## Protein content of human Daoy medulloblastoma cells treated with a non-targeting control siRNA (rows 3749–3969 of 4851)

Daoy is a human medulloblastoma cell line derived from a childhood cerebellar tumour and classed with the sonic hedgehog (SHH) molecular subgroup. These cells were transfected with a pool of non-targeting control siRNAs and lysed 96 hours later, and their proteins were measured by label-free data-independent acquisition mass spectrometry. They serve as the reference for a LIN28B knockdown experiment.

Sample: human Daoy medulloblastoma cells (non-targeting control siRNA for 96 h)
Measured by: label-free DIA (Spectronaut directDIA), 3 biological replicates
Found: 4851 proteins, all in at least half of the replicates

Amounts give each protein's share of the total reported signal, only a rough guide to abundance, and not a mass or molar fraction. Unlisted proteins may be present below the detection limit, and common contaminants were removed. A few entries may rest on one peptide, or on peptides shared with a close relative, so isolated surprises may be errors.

rank	gene	amount (ppm)
3749	KANK1	19
3750	VPS52	19
3751	WDR48	19
3752	NBAS	19
3753	MRPS24	19
3754	TAX1BP1	19
3755	AGO1	19
3756	TARBP2	19
3757	BNIP2	19
3758	AMFR	19
3759	ATP6V0A1	19
3760	BRD2	19
3761	COA6	19
3762	MFN2	19
3763	TNRC6B	19
3764	IFIT1	19
3765	RMND5A	19
3766	GAK	19
3767	UTP14A	19
3768	WIPF1	19
3769	CMSS1	19
3770	S100A4	19
3771	SDF4	19
3772	PRUNE1	19
3773	B4GALT1	19
3774	CUX1	19
3775	HSDL1	19
3776	NRP1	19
3777	ANK2	19
3778	POLD3	19
3779	AGFG2	19
3780	MORC3	19
3781	APOBEC3B	19
3782	GOLM1	19
3783	GSKIP	19
3784	URGCP	19
3785	ATP5PF	19
3786	FAR1	19
3787	PTP4A2	19
3788	DNTTIP2	19
3789	MAGT1	19
3790	MTHFS	19
3791	STRN3	19
3792	DSN1	19
3793	PNMA1	19
3794	EMC10	19
3795	DNAJC21	19
3796	ANAPC5	19
3797	CHD8	19
3798	UQCRQ	19
3799	LMF2	19
3800	LRRC41	19
3801	KIAA2013	19
3802	TMEM201	19
3803	FAHD2A	19
3804	PISD	18
3805	TSC1	18
3806	POGLUT1	18
3807	TELO2	18
3808	RPP38	18
3809	CDC40	18
3810	STX10	18
3811	PDE4DIP	18
3812	CTNNAL1	18
3813	COG4	18
3814	ARMC9	18
3815	UTP15	18
3816	GAMT	18
3817	GIT2	18
3818	AP3M2	18
3819	UTP3	18
3820	ULBP3	18
3821	TFPI2	18
3822	ETNK1	18
3823	ALG5	18
3824	CA8	18
3825	ZNF598	18
3826	CA3	18
3827	HERC2	18
3828	SLC30A6	18
3829	MAGEA6	18
3830	NVL	18
3831	POP5	18
3832	AFAP1L2	18
3833	RETREG2	18
3834	SPATS2	18
3835	CUL7	18
3836	SYVN1	18
3837	ATG4B	18
3838	IVNS1ABP	18
3839	TDRKH	18
3840	ELMOD2	18
3841	NT5C3A	18
3842	GCAT	18
3843	RDH10	18
3844	ICMT	18
3845	AAK1	18
3846	MSH3	18
3847	KIF3A	18
3848	KIF21A	18
3849	COQ7	18
3850	RBM6	18
3851	HACD2	18
3852	POLR1F	18
3853	CNOT11	18
3854	SIN3A	18
3855	TOR1A	17
3856	INTS2	17
3857	GPR89A/GPR89B	17
3858	RMND1	17
3859	FN3KRP	17
3860	MAN1B1	17
3861	PI4KA	17
3862	MINK1	17
3863	INTS14	17
3864	MPI	17
3865	STX6	17
3866	CTCF	17
3867	ALG9	17
3868	OS9	17
3869	MLF2	17
3870	REPIN1	17
3871	ARHGEF18	17
3872	TTPAL	17
3873	TIMELESS	17
3874	PLCB3	17
3875	BCAR3	17
3876	FHOD1	17
3877	CAMK2G	17
3878	DDX55	17
3879	TOP3A	17
3880	SDC1	17
3881	MSMO1	17
3882	IMP4	17
3883	COMMD5	17
3884	MED18	17
3885	CCDC9	17
3886	MALSU1	17
3887	SHTN1	17
3888	COG2	17
3889	FANCD2	17
3890	GMNN	17
3891	RAB2B	17
3892	LONP2	17
3893	DCXR	17
3894	PXK	17
3895	ZNF428	17
3896	SUPV3L1	17
3897	NDC80	17
3898	IMP3	17
3899	GGA1	17
3900	FMNL1	17
3901	ZNF579	17
3902	TP53BP2	17
3903	ORMDL2	17
3904	KIFAP3	17
3905	MPZL1	17
3906	ULBP2	17
3907	CBS	17
3908	TNFAIP8	17
3909	C11orf54	17
3910	FAM118B	17
3911	MRPS33	17
3912	SMTN	17
3913	CEMIP2	17
3914	DLGAP4	17
3915	UHRF2	17
3916	SLC25A21	16
3917	VPS50	16
3918	L1RE1	16
3919	NCK2	16
3920	NFYB	16
3921	C8orf82	16
3922	SELENOH	16
3923	SNRNP27	16
3924	NCK1	16
3925	GATB	16
3926	GLYR1	16
3927	SRGAP2	16
3928	CLGN	16
3929	SPAST	16
3930	MAN1A2	16
3931	FOXP1	16
3932	DHX37	16
3933	COG1	16
3934	YBX3	16
3935	MED24	16
3936	FANCI	16
3937	ANO6	16
3938	HIKESHI	16
3939	UBQLN2	16
3940	ISCA1	16
3941	UHRF1	16
3942	NF2	16
3943	AMIGO2	16
3944	ELP2	16
3945	NUDT9	16
3946	MARK2	16
3947	CENPF	16
3948	STARD3NL	16
3949	PCDHGC3	16
3950	CNOT3	16
3951	RIMOC1	16
3952	NFXL1	16
3953	HSD17B11	16
3954	PDE5A	16
3955	PCDHB8	16
3956	AGPAT5	16
3957	CHTOP	16
3958	ARSA	16
3959	ATXN3	16
3960	GPN2	16
3961	NNT	16
3962	SCLY	16
3963	CRELD2	16
3964	TRAFD1	16
3965	LEMD3	16
3966	GTF2H4	16
3967	MMAB	16
3968	LRBA	16
3969	STAT5B	16